== VITISV_028913, Osmotin-like protein, Vitis vinifera [A5BCS2] ==

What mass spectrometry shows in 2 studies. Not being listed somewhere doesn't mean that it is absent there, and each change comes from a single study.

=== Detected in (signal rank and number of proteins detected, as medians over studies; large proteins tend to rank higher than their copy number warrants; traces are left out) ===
- leaf petiole (Vitis vinifera with Grapevine red blotch virus) — #300 of 4000 (1 study)
- leaf petiole — #540 of 3900 (1 study)
- berry skin (Vitis vinifera with Vitis berlandieri with Vitis riparia) — #630 of 1000 (1 study)